# Escherichia coli pitA, Low-affinity inorganic phosphate transporter PitA

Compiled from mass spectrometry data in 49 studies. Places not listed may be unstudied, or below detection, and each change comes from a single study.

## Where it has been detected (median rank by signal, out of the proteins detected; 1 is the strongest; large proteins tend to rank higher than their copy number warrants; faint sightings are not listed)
- biofilm — #660 of 2100 (2 studies, 610 to 700)
- bdelloplasts (Escherichia coli with Bdellovibrio bacteriovorus) — #420 of 670 (1 study)
- cultured cells (Escherichia coli with Eggerthella lenta) — #620 of 1300 (1 study)
- cultured cells — #820 of 1900 (39 studies, middle half 680 to 990)
- cultured cells (Escherichia coli with Escherichia virus T7) — #1100 of 2700 (1 study)
- cultured cells (Escherichia coli with Escherichia phage hildybeyeler) — #1200 of 2400 (1 study)

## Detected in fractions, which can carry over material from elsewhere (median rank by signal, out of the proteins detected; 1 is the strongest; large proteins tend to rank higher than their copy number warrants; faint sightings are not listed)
- cultured cells, membrane vesicles, gradient fraction 4 — #110 of 2000 (1 study)
- cultured cells, membrane vesicles, gradient fraction 3 — #98 of 1600 (1 study)
- cultured cells, membrane vesicles, gradient fraction 6 — #150 of 2000 (1 study)
- cultured cells, membrane vesicles, gradient fraction 5 — #160 of 2000 (1 study)
- cultured cells, membrane vesicles, gradient fraction 2 — #100 of 760 (1 study)
- cultured cells, membrane vesicles, gradient fraction 7 — #210 of 2000 (1 study)
- cultured cells, protein aggregates — #230 of 2400 (1 study)
- cultured cells, 50S ribosomal particles — #150 of 860 (1 study)
- cultured cells, membrane vesicles, gradient fraction 11 — #250 of 1900 (1 study)
- cultured cells, 40S particles — #210 of 1000 (1 study)
- cultured cells, membranes — #270 of 1600 (2 studies, 210 to 320)
- cultured cells, membrane vesicles, gradient fraction 8 — #310 of 2000 (1 study)
- cultured cells, Tris/Triton X-100-soluble fraction — #230 of 820 (1 study)
- cultured cells, 30S ribosomal particles — #260 of 1000 (1 study)
- cultured cells, inclusion bodies — #280 of 1100 (1 study)
- cultured cells, insoluble fraction — #550 of 1900 (1 study)

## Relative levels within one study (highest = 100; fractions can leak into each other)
- fractions of cultured cells: membrane vesicles, gradient fraction 4 100, membrane vesicles, gradient fraction 3 94, membrane vesicles, gradient fraction 5 69, membrane vesicles, gradient fraction 6 66, down to membrane vesicles 33
- fractions of cultured cells: Tris/Triton X-100-soluble fraction 100, Tris/SDS-soluble fraction 38

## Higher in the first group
- lon E240K suppressor vs rnpA49 parent, both at 30 C — Escherichia coli K-12 MG1655 cultures — 1.4-fold (n=2)
- 5x rnpA49 amplification vs rnpA49 parent, both at 30 C — Escherichia coli K-12 MG1655 cultures — 1.5-fold (n=2)
- corramycin (0.125x MIC) vs DMSO — Escherichia coli ATCC 25922 cells grown in LB to early stationary phase — 1.5-fold (n=4)

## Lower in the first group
- fur deletion vs wild type, anaerobic growth — uropathogenic Escherichia coli CFT073 cells grown in MOPS glucose minimal medium — 3.1-fold (n=3)
- fur ryhB double deletion vs wild type, anaerobic growth — uropathogenic Escherichia coli CFT073 cells grown in MOPS glucose minimal medium — 4.6-fold (n=3)
- 2,2'-dipyridyl (iron chelation) vs no chelator, in tusA deletion — Escherichia coli BW25113 cells grown anaerobically in LB with nitrate — 1.6-fold (n=3)
- K4M* strain vs K4e parental strain, during mevalonate production — engineered formatotrophic Escherichia coli K4 strains carrying the mevalonate pathway plasmid — 3.1-fold (n=4)
- evolved K4Me1 vs K4e parental strain, during mevalonate production — engineered formatotrophic Escherichia coli K4 strains carrying the mevalonate pathway plasmid — 3.5-fold (n=4)
- evolved K4Me2 vs K4e parental strain, during mevalonate production — engineered formatotrophic Escherichia coli K4 strains carrying the mevalonate pathway plasmid — 2.2-fold (n=4)
- K4M* strain vs K4e parental strain — engineered formatotrophic Escherichia coli K4 strains — 2.6-fold (n=3)
- evolved K4Me2 vs K4e parental strain — engineered formatotrophic Escherichia coli K4 strains — 3.2-fold (n=3)
- stationary phase (22 h) vs exponential phase (3 h) — Escherichia coli BLR(DE3) cells grown in Luria Bertani broth — 2.7-fold (n=5)
- Resc4 expression vs natural metC expression — soluble fraction of E. coli delta metC cells grown in minimal medium to stationary phase — 2.2-fold (n=3)

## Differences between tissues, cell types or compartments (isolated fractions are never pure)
- Tris/Triton X-100-soluble fraction vs Tris-soluble fraction — Escherichia coli K-12 MG1655 cells grown in LB to early stationary phase — quantified only in Triton-soluble (n=3)
- Tris/SDS-soluble fraction vs Tris-soluble fraction — Escherichia coli K-12 MG1655 cells grown in LB to early stationary phase — quantified only in SDS-soluble (n=3)